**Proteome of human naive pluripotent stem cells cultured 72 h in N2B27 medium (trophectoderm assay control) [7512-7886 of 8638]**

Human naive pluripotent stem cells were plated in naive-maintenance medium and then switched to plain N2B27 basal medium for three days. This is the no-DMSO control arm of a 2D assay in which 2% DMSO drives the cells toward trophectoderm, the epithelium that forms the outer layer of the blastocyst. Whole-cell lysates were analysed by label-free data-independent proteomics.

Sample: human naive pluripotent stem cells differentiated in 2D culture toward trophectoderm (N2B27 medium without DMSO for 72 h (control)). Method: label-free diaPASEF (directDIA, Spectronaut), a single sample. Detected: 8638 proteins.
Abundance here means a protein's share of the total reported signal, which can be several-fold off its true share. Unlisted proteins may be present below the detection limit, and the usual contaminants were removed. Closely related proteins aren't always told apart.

Rank,Gene,Protein id,Name,Share (ppm)
7512,COA5,Q86WW8,Cytochrome c oxidase assembly factor 5,4.1
7513,TSPAN4,O14817,Tetraspanin-4,4.1
7514,PPP2R3B,Q9Y5P8,Serine/threonine-protein phosphatase 2A regulatory subunit B'' subunit beta,4.1
7515,PIK3CD,O00329,"Phosphatidylinositol 4,5-bisphosphate 3-kinase catalytic subunit delta isoform",4.1
7516,MICAL2,O94851,[F-actin]-monooxygenase MICAL2,4.1
7517,CA8,P35219,Carbonic anhydrase-related protein,4.1
7518,ZNF708,P17019,Zinc finger protein 708,4.1
7519,CPTP,Q5TA50,Ceramide-1-phosphate transfer protein,4.1
7520,VANGL1,Q8TAA9,Vang-like protein 1,4
7521,TRIM59,Q8IWR1,Tripartite motif-containing protein 59,4
7522,TEDC2,Q7L2K0,Tubulin epsilon and delta complex protein 2,4
7523,MRPL42,Q9Y6G3,Large ribosomal subunit protein mL42,4
7524,SLC7A7,Q9UM01,Y+L amino acid transporter 1,4
7525,ZNF654,Q8IZM8,Zinc finger protein 654,4
7526,CHST12,Q9NRB3,Carbohydrate sulfotransferase 12,4
7527,BLTP1,Q2LD37,Bridge-like lipid transfer protein family member 1,4
7528,SRSF8,Q9BRL6,Serine/arginine-rich splicing factor 8,4
7529,RBCK1,Q9BYM8,RanBP-type and C3HC4-type zinc finger-containing protein 1,4
7530,RUBCN,Q92622,Run domain Beclin-1-interacting and cysteine-rich domain-containing protein,4
7531,ZNF43,P17038,Zinc finger protein 43,4
7532,CD320,Q9NPF0,CD320 antigen,4
7533,ZNF224,Q9NZL3,Zinc finger protein 224,4
7534,FBXO17,Q96EF6,F-box only protein 17,4
7535,CCDC126,Q96EE4,Coiled-coil domain-containing protein 126,4
7536,ZNF385A,Q96PM9,Zinc finger protein 385A,4
7537,NNMT,P40261,Nicotinamide N-methyltransferase,4
7538,ZIC3,O60481,Zinc finger protein ZIC 3,4
7539,TFPI,P10646,Tissue factor pathway inhibitor,4
7540,DPH7,Q9BTV6,Diphthine methyltransferase,4
7541,ZNF506,Q5JVG8,Zinc finger protein 506,4
7542,KIFC3,Q9BVG8,Kinesin-like protein KIFC3,4
7543,RBKS,Q9H477,Ribokinase,4
7544,EIF4EBP1,Q13541,Eukaryotic translation initiation factor 4E-binding protein 1,4
7545,TXN2,Q99757,"Thioredoxin, mitochondrial",4
7546,HSPBAP1,Q96EW2,HSPB1-associated protein 1,4
7547,GREB1,Q4ZG55,Protein GREB1,4
7548,TRIM68,Q6AZZ1,E3 ubiquitin-protein ligase TRIM68,3.9
7549,LRIG3,Q6UXM1,Leucine-rich repeats and immunoglobulin-like domains protein 3,3.9
7550,GGACT,Q9BVM4,Gamma-glutamylaminecyclotransferase,3.9
7551,SLC29A2,Q14542,Equilibrative nucleoside transporter 2,3.9
7552,TYSND1,Q2T9J0,Peroxisomal leader peptide-processing protease,3.9
7553,HPS1,Q92902,BLOC-3 complex member HPS1,3.9
7554,MPPE1,Q53F39,Metallophosphoesterase 1,3.9
7555,PWWP3A,Q2TAK8,PWWP domain-containing DNA repair factor 3A,3.9
7556,ZFYVE27,Q5T4F4,Protrudin,3.9
7557,GAS2L3,Q86XJ1,GAS2-like protein 3,3.9
7558,CCDC97,Q96F63,Coiled-coil domain-containing protein 97,3.9
7559,FBXO5,Q9UKT4,F-box only protein 5,3.9
7560,EOGT,Q5NDL2,EGF domain-specific O-linked N-acetylglucosamine transferase,3.9
7561,TLCD4,Q96MV1,TLC domain-containing protein 4,3.9
7562,TOM1L1,O75674,TOM1-like protein 1,3.9
7563,SKIL,P12757,Ski-like protein,3.9
7564,MAP9,Q49MG5,Microtubule-associated protein 9,3.9
7565,CINP,Q9BW66,Cyclin-dependent kinase 2-interacting protein,3.9
7566,MOCS1,Q9NZB8,Molybdenum cofactor biosynthesis protein 1,3.9
7567,HSD11B2,P80365,11-beta-hydroxysteroid dehydrogenase type 2,3.9
7568,STIM2,Q9P246,Stromal interaction molecule 2,3.9
7569,MANEA,Q5SRI9,"Glycoprotein endo-alpha-1,2-mannosidase",3.9
7570,KBTBD6,Q86V97,Kelch repeat and BTB domain-containing protein 6,3.9
7571,NDST1,P52848,Bifunctional heparan sulfate N-deacetylase/N-sulfotransferase 1,3.9
7572,NFIL3,Q16649,Nuclear factor interleukin-3-regulated protein,3.9
7573,ALOX5,P09917,Polyunsaturated fatty acid 5-lipoxygenase,3.9
7574,FUT11,Q495W5,GDP-fucose protein O-fucosyltransferase 4,3.9
7575,AGPAT4,Q9NRZ5,1-acyl-sn-glycerol-3-phosphate acyltransferase delta,3.9
7576,MAGEL2,Q9UJ55,MAGE-like protein 2,3.9
7577,DACT1,Q9NYF0,Dapper homolog 1,3.9
7578,LIMD2,Q9BT23,LIM domain-containing protein 2,3.9
7579,NAA60,Q9H7X0,N-alpha-acetyltransferase 60,3.9
7580,ZNF98,A6NK75,Zinc finger protein 98,3.8
7581,ZNF114,Q8NC26,Zinc finger protein 114,3.8
7582,BAD,Q92934,Bcl2-associated agonist of cell death,3.8
7583,DLC1,Q96QB1,Rho GTPase-activating protein 7,3.8
7584,MAP7D2,Q96T17,MAP7 domain-containing protein 2,3.8
7585,ATF6B,Q99941,Cyclic AMP-dependent transcription factor ATF-6 beta,3.8
7586,SECISBP2L,Q93073,Selenocysteine insertion sequence-binding protein 2-like,3.8
7587,PPP1R15B,Q5SWA1,Protein phosphatase 1 regulatory subunit 15B,3.8
7588,ST3GAL4,Q11206,"CMP-N-acetylneuraminate-beta-galactosamide-alpha-2,3-sialyltransferase 4",3.8
7589,MFHAS1,Q9Y4C4,Malignant fibrous histiocytoma-amplified sequence 1,3.8
7590,GPATCH2L,Q9NWQ4,G patch domain-containing protein 2-like,3.8
7591,FEM1C,Q96JP0,Protein fem-1 homolog C,3.8
7592,ICAM3,P32942,Intercellular adhesion molecule 3,3.8
7593,TRIM13,O60858,E3 ubiquitin-protein ligase TRIM13,3.8
7594,SNX16,P57768,Sorting nexin-16,3.8
7595,DYNC2LI1,Q8TCX1,Cytoplasmic dynein 2 light intermediate chain 1,3.8
7596,ZXDC,Q2QGD7,Zinc finger protein ZXDC,3.8
7597,IQSEC2,Q5JU85,IQ motif and SEC7 domain-containing protein 2,3.8
7598,ZNF391,Q9UJN7,Zinc finger protein 391,3.8
7599,CCND1,P24385,G1/S-specific cyclin-D1,3.8
7600,SSH3,Q8TE77,Protein phosphatase Slingshot homolog 3,3.8
7601,SYDE1,Q6ZW31,Rho GTPase-activating protein SYDE1,3.8
7602,LCOR,Q96JN0,Ligand-dependent corepressor,3.8
7603,ZNF701,Q9NV72,Zinc finger protein 701,3.8
7604,UBQLN1,Q9UMX0,Ubiquilin-1,3.8
7605,NEO1,Q92859,Neogenin,3.8
7606,TMEM219,Q86XT9,Insulin-like growth factor-binding protein 3 receptor,3.8
7607,RGPD2,P0DJD1,RANBP2-like and GRIP domain-containing protein 2,3.8
7608,CCNA1,P78396,Cyclin-A1,3.8
7609,CYGB,Q8WWM9,Cytoglobin,3.8
7610,NR1H2,P55055,Oxysterols receptor LXR-beta,3.8
7611,ZNF800,Q2TB10,Zinc finger protein 800,3.8
7612,CRAT,P43155,Carnitine O-acetyltransferase,3.8
7613,SNRNP35,Q16560,U11/U12 small nuclear ribonucleoprotein 35 kDa protein,3.8
7614,CHAC2,Q8WUX2,Glutathione-specific gamma-glutamylcyclotransferase 2,3.8
7615,MEX3A,A1L020,RNA-binding protein MEX3A,3.8
7616,ZNF544,Q6NX49,Zinc finger protein 544,3.7
7617,ERO1B,Q86YB8,ERO1-like protein beta,3.7
7618,ZMAT5,Q9UDW3,Zinc finger matrin-type protein 5,3.7
7619,RWDD1,Q9H446,RWD domain-containing protein 1,3.7
7620,ACVR2A,P27037,Activin receptor type-2A,3.7
7621,FBXL14,Q8N1E6,F-box/LRR-repeat protein 14,3.7
7622,ARHGAP33,O14559,Rho GTPase-activating protein 33,3.7
7623,SLC25A52/SLC25A51,Q3SY17,Mitochondrial nicotinamide adenine dinucleotide transporter SLC25A52,3.7
7624,IFNAR1,P17181,Interferon alpha/beta receptor 1,3.7
7625,SLC9A6,Q92581,Sodium/hydrogen exchanger 6,3.7
7626,GJC1,P36383,Gap junction gamma-1 protein,3.7
7627,PTPRS,Q13332,Receptor-type tyrosine-protein phosphatase S,3.7
7628,SFR1,Q86XK3,Swi5-dependent recombination DNA repair protein 1 homolog,3.7
7629,VIL1,P09327,Villin-1,3.7
7630,ZNF480,Q8WV37,Zinc finger protein 480,3.7
7631,DUSP16,Q9BY84,Dual specificity protein phosphatase 16,3.7
7632,PPARA,Q07869,Peroxisome proliferator-activated receptor alpha,3.7
7633,SF3B5,Q9BWJ5,Splicing factor 3B subunit 5,3.7
7634,MLLT10,P55197,Protein AF-10,3.7
7635,SRD5A3,Q9H8P0,Polyprenal reductase,3.7
7636,SLC35B3,Q9H1N7,Adenosine 3'-phospho 5'-phosphosulfate transporter 2,3.7
7637,IRAK1,P51617,Interleukin-1 receptor-associated kinase 1,3.7
7638,ZNF586,Q9NXT0,Zinc finger protein 586,3.7
7639,GRHL1,Q9NZI5,Grainyhead-like protein 1 homolog,3.7
7640,CHST11,Q9NPF2,Carbohydrate sulfotransferase 11,3.7
7641,UBXN2A,P68543,UBX domain-containing protein 2A,3.7
7642,POF1B,Q8WVV4,Protein POF1B,3.7
7643,ZNF777,Q9ULD5,Zinc finger protein 777,3.7
7644,APBB1,O00213,Amyloid beta precursor protein binding family B member 1,3.7
7645,FA2H,Q7L5A8,Fatty acid 2-hydroxylase,3.7
7646,CDKN1B,P46527,Cyclin-dependent kinase inhibitor 1B,3.7
7647,TCF3,P15923,Transcription factor E2-alpha,3.7
7648,TRPM7,Q96QT4,Transient receptor potential cation channel subfamily M member 7,3.7
7649,HDAC8,Q9BY41,Histone deacetylase 8,3.7
7650,CENPL,Q8N0S6,Centromere protein L,3.7
7651,STX2,P32856,Syntaxin-2,3.7
7652,AKTIP,Q9H8T0,AKT-interacting protein,3.7
7653,CBLC,Q9ULV8,E3 ubiquitin-protein ligase CBL-C,3.6
7654,BCL2L11,O43521,Bcl-2-like protein 11,3.6
7655,ELOVL6,Q9H5J4,Very long chain fatty acid elongase 6,3.6
7656,ST7,Q9NRC1,Suppressor of tumorigenicity 7 protein,3.6
7657,TRIM61,Q5EBN2,Putative tripartite motif-containing protein 61,3.6
7658,APPBP2,Q92624,Amyloid protein-binding protein 2,3.6
7659,NTAQ1,Q96HA8,Protein N-terminal glutamine amidohydrolase,3.6
7660,CADM4,Q8NFZ8,Cell adhesion molecule 4,3.6
7661,ZC4H2,Q9NQZ6,Zinc finger C4H2 domain-containing protein,3.6
7662,TMEM168,Q9H0V1,Transmembrane protein 168,3.6
7663,IL32,P24001,Interleukin-32,3.6
7664,PDSS1,Q5T2R2,All trans-polyprenyl-diphosphate synthase PDSS1,3.6
7665,SCYL3,Q8IZE3,Protein-associating with the carboxyl-terminal domain of ezrin,3.6
7666,ACTMAP,Q5BKX5,Actin maturation protease,3.6
7667,FANCL,Q9NW38,E3 ubiquitin-protein ligase FANCL,3.6
7668,CDS1,Q92903,Phosphatidate cytidylyltransferase 1,3.6
7669,FLVCR2,Q9UPI3,Choline/ethanolamine transporter FLVCR2,3.6
7670,PRTG,Q2VWP7,Protogenin,3.6
7671,MAN2B2,Q9Y2E5,Epididymis-specific alpha-mannosidase,3.6
7672,G2E3,Q7L622,G2/M phase-specific E3 ubiquitin-protein ligase,3.6
7673,TRAF3IP2,O43734,E3 ubiquitin ligase TRAF3IP2,3.6
7674,HECTD4,Q9Y4D8,Probable E3 ubiquitin-protein ligase HECTD4,3.6
7675,BTBD9,Q96Q07,BTB/POZ domain-containing protein 9,3.6
7676,WHR1,P49842,Winged helix repair factor 1,3.6
7677,PLAU,P00749,Urokinase-type plasminogen activator,3.6
7678,FBXL8,Q96CD0,F-box/LRR-repeat protein 8,3.6
7679,ZER1,Q7Z7L7,Protein zer-1 homolog,3.6
7680,ZBTB14,O43829,Zinc finger and BTB domain-containing protein 14,3.6
7681,ZBED5,Q49AG3,Zinc finger BED domain-containing protein 5,3.6
7682,ACVR1B,P36896,Activin receptor type-1B,3.6
7683,USP3,Q9Y6I4,Ubiquitin carboxyl-terminal hydrolase 3,3.6
7684,SLC20A2,Q08357,Sodium-dependent phosphate transporter 2,3.6
7685,RHBDD1,Q8TEB9,Rhomboid-related protein 4,3.6
7686,NRBP2,Q9NSY0,Nuclear receptor-binding protein 2,3.6
7687,NPRL2,Q8WTW4,GATOR1 complex protein NPRL2,3.6
7688,MARVELD3,Q96A59,MARVEL domain-containing protein 3,3.6
7689,OTULINL,Q9NUU6,Inactive ubiquitin thioesterase OTULINL,3.6
7690,ZNF419,Q96HQ0,Zinc finger protein 419,3.6
7691,DTX2,Q86UW9,Probable E3 ubiquitin-protein ligase DTX2,3.6
7692,ZNF616,Q08AN1,Zinc finger protein 616,3.6
7693,MTCL1,Q9Y4B5,Microtubule cross-linking factor 1,3.5
7694,SIK3,Q9Y2K2,Serine/threonine-protein kinase SIK3,3.5
7695,PCGF3,Q3KNV8,Polycomb group RING finger protein 3,3.5
7696,FBXO44,Q9H4M3,F-box only protein 44,3.5
7697,ZNF587,Q96SQ5,Zinc finger protein 587,3.5
7698,LZTS1,Q9Y250,Leucine zipper putative tumor suppressor 1,3.5
7699,ZNF446,Q9NWS9,Zinc finger protein 446,3.5
7700,DENND4A,Q7Z401,C-myc promoter-binding protein,3.5
7701,BTD,P43251,Biotinidase,3.5
7702,TEP1,Q99973,Telomerase protein component 1,3.5
7703,AREL1,O15033,Apoptosis-resistant E3 ubiquitin protein ligase 1,3.5
7704,CHD3,Q12873,Chromodomain-helicase-DNA-binding protein 3,3.5
7705,SV2A,Q7L0J3,Synaptic vesicle glycoprotein 2A,3.5
7706,TRMU,O75648,Mitochondrial tRNA-specific 2-thiouridylase 1,3.5
7707,TSC22D4,Q9Y3Q8,TSC22 domain family protein 4,3.5
7708,CACHD1,Q5VU97,VWFA and cache domain-containing protein 1,3.5
7709,PRAMEF27/PRAMEF25/PRAMEF11/…,A3QJZ7,PRAME family member 27,3.5
7710,WNK2,Q9Y3S1,Serine/threonine-protein kinase WNK2,3.5
7711,DNAJB9,Q9UBS3,DnaJ homolog subfamily B member 9,3.5
7712,ZNF783,Q6ZMS7,Zinc finger protein 783,3.5
7713,SMIM7,Q9BQ49,Small integral membrane protein 7,3.5
7714,CTSF,Q9UBX1,Cathepsin F,3.5
7715,PHLPP1,O60346,PH domain leucine-rich repeat-containing protein phosphatase 1,3.5
7716,RNF24,Q9Y225,RING finger protein 24,3.5
7717,PITPNM2,Q9BZ72,Membrane-associated phosphatidylinositol transfer protein 2,3.5
7718,TMEM101,Q96IK0,Transmembrane protein 101,3.5
7719,MSANTD7,A0A1W2PQ72,Myb/SANT-like DNA-binding domain-containing protein 7,3.5
7720,IL18,Q14116,Interleukin-18,3.5
7721,SENP5,Q96HI0,Sentrin-specific protease 5,3.5
7722,ZNF768,Q9H5H4,Zinc finger protein 768,3.5
7723,MGAT5,Q09328,"Alpha-1,6-mannosylglycoprotein 6-beta-N-acetylglucosaminyltransferase A",3.5
7724,RAB40C,Q96S21,Ras-related protein Rab-40C,3.5
7725,PSMB10,P40306,Proteasome subunit beta type-10,3.5
7726,FIG4,Q92562,Polyphosphoinositide phosphatase,3.5
7727,SLC38A9,Q8NBW4,Neutral amino acid transporter 9,3.5
7728,EDIL3,O43854,EGF-like repeat and discoidin I-like domain-containing protein 3,3.4
7729,PLEKHA8,Q96JA3,Pleckstrin homology domain-containing family A member 8,3.4
7730,FBXW2,Q9UKT8,F-box/WD repeat-containing protein 2,3.4
7731,ZSCAN2,Q7Z7L9,Zinc finger and SCAN domain-containing protein 2,3.4
7732,PCNX3,Q9H6A9,Pecanex-like protein 3,3.4
7733,INO80D,Q53TQ3,INO80 complex subunit D,3.4
7734,ADCK1,Q86TW2,AarF domain-containing protein kinase 1,3.4
7735,ZNF28,P17035,Zinc finger protein 28,3.4
7736,PHF1,O43189,PHD finger protein 1,3.4
7737,CLDN3,O15551,Claudin-3,3.4
7738,ZSWIM3,Q96MP5,Zinc finger SWIM domain-containing protein 3,3.4
7739,GRTP1,Q5TC63,Growth hormone-regulated TBC protein 1,3.4
7740,FAM83F,Q8NEG4,Protein FAM83F,3.4
7741,STRIP2,Q9ULQ0,Striatin-interacting protein 2,3.4
7742,PRR14,Q9BWN1,Proline-rich protein 14,3.4
7743,YY1AP1,Q9H869,YY1-associated protein 1,3.4
7744,PIK3CA,P42336,"Phosphatidylinositol 4,5-bisphosphate 3-kinase catalytic subunit alpha isoform",3.4
7745,PCMTD1,Q96MG8,Protein-L-isoaspartate O-methyltransferase domain-containing protein 1,3.4
7746,CDPF1,Q6NVV7,Cysteine-rich DPF motif domain-containing protein 1,3.4
7747,EXOC6,Q8TAG9,Exocyst complex component 6,3.4
7748,ADGRA3,Q8IWK6,Adhesion G protein-coupled receptor A3,3.4
7749,FCHSD2,O94868,F-BAR and double SH3 domains protein 2,3.4
7750,TSPAN15,O95858,Tetraspanin-15,3.4
7751,NEK1,Q96PY6,Serine/threonine-protein kinase Nek1,3.4
7752,FITM2,Q8N6M3,Acyl-coenzyme A diphosphatase FITM2,3.4
7753,ZNF7,P17097,Zinc finger protein 7,3.4
7754,SMURF2,Q9HAU4,E3 ubiquitin-protein ligase SMURF2,3.4
7755,RASSF2,P50749,Ras association domain-containing protein 2,3.4
7756,C6orf89,Q6UWU4,Bombesin receptor-activated protein C6orf89,3.4
7757,FOXN3,O00409,Forkhead box protein N3,3.4
7758,KLHL8,Q9P2G9,Kelch-like protein 8,3.4
7759,ADAM19,Q9H013,Disintegrin and metalloproteinase domain-containing protein 19,3.4
7760,LATS2,Q9NRM7,Serine/threonine-protein kinase LATS2,3.4
7761,MCUB,Q9NWR8,"Calcium uniporter regulatory subunit MCUb, mitochondrial",3.4
7762,CCDC138,Q96M89,Coiled-coil domain-containing protein 138,3.4
7763,MKS1,Q9NXB0,Tectonic-like complex member MKS1,3.4
7764,AP1S3,Q96PC3,AP-1 complex subunit sigma-3,3.3
7765,CDKN1A,P38936,Cyclin-dependent kinase inhibitor 1,3.3
7766,MTMR4,Q9NYA4,"Phosphatidylinositol-3,5-bisphosphate 3-phosphatase MTMR4",3.3
7767,SAYSD1,Q9NPB0,SAYSvFN domain-containing protein 1,3.3
7768,TLCD3A,Q8TBR7,TLC domain-containing protein 3A,3.3
7769,TMEM50B,P56557,Transmembrane protein 50B,3.3
7770,SREK1IP1,Q8N9Q2,Protein SREK1IP1,3.3
7771,PALM3,A6NDB9,Paralemmin-3,3.3
7772,FXN,Q16595,"Frataxin, mitochondrial",3.3
7773,NME4,O00746,"Nucleoside diphosphate kinase, mitochondrial",3.3
7774,BCKDHB,P21953,"2-oxoisovalerate dehydrogenase subunit beta, mitochondrial",3.3
7775,ARL2BP,Q9Y2Y0,ADP-ribosylation factor-like protein 2-binding protein,3.3
7776,SVIP,Q8NHG7,Small VCP/p97-interacting protein,3.3
7777,IPPK,Q9H8X2,Inositol-pentakisphosphate 2-kinase,3.3
7778,GPN2,Q9H9Y4,GPN-loop GTPase 2,3.3
7779,SIRT7,Q9NRC8,NAD-dependent protein deacetylase sirtuin-7,3.3
7780,WASHC2C,Q9Y4E1,WASH complex subunit 2C,3.3
7781,SAP30L,Q9HAJ7,Histone deacetylase complex subunit SAP30L,3.3
7782,RNF170,Q96K19,E3 ubiquitin-protein ligase RNF170,3.3
7783,FHDC1,Q9C0D6,FH2 domain-containing protein 1,3.3
7784,RHOU,Q7L0Q8,Rho-related GTP-binding protein RhoU,3.3
7785,RTP1,P59025,Receptor-transporting protein 1,3.3
7786,ZNF14,P17017,Zinc finger protein 14,3.3
7787,ZBTB39,O15060,Zinc finger and BTB domain-containing protein 39,3.3
7788,LNX2,Q8N448,Ligand of Numb protein X 2,3.3
7789,RBM4B,Q9BQ04,RNA-binding protein 4B,3.3
7790,ZNHIT1,O43257,Zinc finger HIT domain-containing protein 1,3.3
7791,MON1A,Q86VX9,Vacuolar fusion protein MON1 homolog A,3.3
7792,COMMD9,Q9P000,COMM domain-containing protein 9,3.3
7793,WASHC3,Q9Y3C0,WASH complex subunit 3,3.3
7794,ARHGAP31,Q2M1Z3,Rho GTPase-activating protein 31,3.3
7795,GAS2L1,Q99501,GAS2-like protein 1,3.3
7796,FOXP1,Q9H334,Forkhead box protein P1,3.3
7797,CEACAM1,P13688,Cell adhesion molecule CEACAM1,3.3
7798,KMT5C,Q86Y97,Histone-lysine N-methyltransferase KMT5C,3.3
7799,DTD2,Q96FN9,D-aminoacyl-tRNA deacylase 2,3.3
7800,EVI5,O60447,Ecotropic viral integration site 5 protein homolog,3.3
7801,PIP5K1C,O60331,Phosphatidylinositol 4-phosphate 5-kinase type-1 gamma,3.3
7802,TM7SF2,O76062,Delta(14)-sterol reductase TM7SF2,3.2
7803,RAB39A,Q14964,Ras-related protein Rab-39A,3.2
7804,FHIT,P49789,Bis(5'-adenosyl)-triphosphatase,3.2
7805,HERPUD1,Q15011,Homocysteine-responsive endoplasmic reticulum-resident ubiquitin-like domain member 1 protein,3.2
7806,TMEM102,Q8N9M5,Transmembrane protein 102,3.2
7807,ZNF721,Q8TF20,Zinc finger protein 721,3.2
7808,PEX26,Q7Z412,Peroxisome assembly protein 26,3.2
7809,INTS6L,Q5JSJ4,Integrator complex subunit 6-like,3.2
7810,CDC42EP1,Q00587,Cdc42 effector protein 1,3.2
7811,CDK10,Q15131,Cyclin-dependent kinase 10,3.2
7812,CHCHD7,Q9BUK0,Coiled-coil-helix-coiled-coil-helix domain-containing protein 7,3.2
7813,HPSE,Q9Y251,Heparanase,3.2
7814,NIPA1,Q7RTP0,Magnesium transporter NIPA1,3.2
7815,NDEL1,Q9GZM8,Nuclear distribution protein nudE-like 1,3.2
7816,ZDHHC12,Q96GR4,Palmitoyltransferase ZDHHC12,3.2
7817,KIAA0232,Q92628,Uncharacterized protein KIAA0232,3.2
7818,ZNF440,Q8IYI8,Zinc finger protein 440,3.2
7819,TOM1L2,Q6ZVM7,TOM1-like protein 2,3.2
7820,ROBO1,Q9Y6N7,Roundabout homolog 1,3.2
7821,LIFR,P42702,Leukemia inhibitory factor receptor,3.2
7822,ZFP64,Q9NTW7,Zinc finger protein 64,3.2
7823,ABHD13,Q7L211,Protein ABHD13,3.2
7824,ARVCF,O00192,Splicing regulator ARVCF,3.2
7825,B3GLCT,Q6Y288,"Beta-1,3-glucosyltransferase",3.2
7826,ZNF335,Q9H4Z2,Zinc finger protein 335,3.2
7827,MBNL1,Q9NR56,Muscleblind-like protein 1,3.2
7828,NPHP3,Q7Z494,Nephrocystin-3,3.2
7829,TBC1D31,Q96DN5,TBC1 domain family member 31,3.2
7830,COBLL1,Q53SF7,Cordon-bleu protein-like 1,3.2
7831,UBE2L6,O14933,Ubiquitin/ISG15-conjugating enzyme E2 L6,3.2
7832,ADIPOR1,Q96A54,Adiponectin receptor protein 1,3.2
7833,CCDC28B,Q9BUN5,Coiled-coil domain-containing protein 28B,3.2
7834,BAMBI,Q13145,BMP and activin membrane-bound inhibitor homolog,3.2
7835,ESPN,B1AK53,Espin,3.2
7836,BTBD1,Q9H0C5,BTB/POZ domain-containing protein 1,3.2
7837,NLGN4X/NLGN4Y,Q8N0W4,"Neuroligin-4, X-linked",3.2
7838,GDAP1,Q8TB36,Ganglioside-induced differentiation-associated protein 1,3.2
7839,JDP2,Q8WYK2,Jun dimerization protein 2,3.2
7840,CRISPLD2,Q9H0B8,Cysteine-rich secretory protein LCCL domain-containing 2,3.2
7841,ZNF219,Q9P2Y4,Zinc finger protein 219,3.2
7842,Mgu,P10746,Uroporphyrinogen-III synthase,3.2
7843,FBXW8,Q8N3Y1,F-box/WD repeat-containing protein 8,3.2
7844,DOP1B,Q9Y3R5,Protein DOP1B,3.2
7845,SYAP1,Q96A49,Synapse-associated protein 1,3.2
7846,MLX,Q9UH92,Max-like protein X,3.2
7847,SNX29,Q8TEQ0,Sorting nexin-29,3.1
7848,RSAD1,Q9HA92,"Radical S-adenosyl methionine domain-containing protein 1, mitochondrial",3.1
7849,ANKRD26,Q9UPS8,Ankyrin repeat domain-containing protein 26,3.1
7850,ZNF776,Q68DI1,Zinc finger protein 776,3.1
7851,ASNSD1,Q9NWL6,Asparagine synthetase domain-containing protein 1,3.1
7852,TEX11,Q8IYF3,Testis-expressed protein 11,3.1
7853,IRF7,Q92985,Interferon regulatory factor 7,3.1
7854,ZNF428,Q96B54,Zinc finger protein 428,3.1
7855,RBL1,P28749,Retinoblastoma-like protein 1,3.1
7856,POLE4,Q9NR33,DNA polymerase epsilon subunit 4,3.1
7857,CLYBL,Q8N0X4,"Citramalyl-CoA lyase, mitochondrial",3.1
7858,PSTPIP2,Q9H939,Proline-serine-threonine phosphatase-interacting protein 2,3.1
7859,TRIM49D1,C9J1S8,Tripartite motif-containing protein 49D,3.1
7860,FYN,P06241,Tyrosine-protein kinase Fyn,3.1
7861,INSIG2,Q9Y5U4,Insulin-induced gene 2 protein,3.1
7862,STK33,Q9BYT3,Serine/threonine-protein kinase 33,3.1
7863,ADARB1,P78563,Double-stranded RNA-specific editase 1,3.1
7864,ABHD17A,Q96GS6,Alpha/beta hydrolase domain-containing protein 17A,3.1
7865,FBXL19,Q6PCT2,F-box/LRR-repeat protein 19,3.1
7866,ZNF286B,P0CG31,Putative zinc finger protein 286B,3.1
7867,REC8,O95072,Meiotic recombination protein REC8 homolog,3.1
7868,FAM221A,A4D161,Protein FAM221A,3.1
7869,NAGPA,Q9UK23,N-acetylglucosamine-1-phosphodiester alpha-N-acetylglucosaminidase,3.1
7870,CRTC3,Q6UUV7,CREB-regulated transcription coactivator 3,3.1
7871,ZC3H10,Q96K80,Zinc finger CCCH domain-containing protein 10,3.1
7872,PBX3,P40426,Pre-B-cell leukemia transcription factor 3,3.1
7873,USP51,Q70EK9,Ubiquitin carboxyl-terminal hydrolase 51,3.1
7874,KLHL26,Q53HC5,Kelch-like protein 26,3.1
7875,SRCIN1,Q9C0H9,SRC kinase signaling inhibitor 1,3.1
7876,TIMP3,P35625,Metalloproteinase inhibitor 3,3.1
7877,TRPM4,Q8TD43,Transient receptor potential cation channel subfamily M member 4,3.1
7878,EGFL7,Q9UHF1,Epidermal growth factor-like protein 7,3.1
7879,ANKRD52,Q8NB46,Serine/threonine-protein phosphatase 6 regulatory ankyrin repeat subunit C,3.1
7880,HPD,P32754,4-hydroxyphenylpyruvate dioxygenase,3.1
7881,FHIP1A,Q05DH4,FHF complex subunit HOOK-interacting protein 1A,3.1
7882,CMC4,P56277,Cx9C motif-containing protein 4,3.1
7883,SGTB,Q96EQ0,Small glutamine-rich tetratricopeptide repeat-containing protein beta,3.1
7884,SSH2,Q76I76,Protein phosphatase Slingshot homolog 2,3.1
7885,STARD4,Q96DR4,StAR-related lipid transfer protein 4,3.1
7886,TGFBR1,P36897,TGF-beta receptor type-1,3.1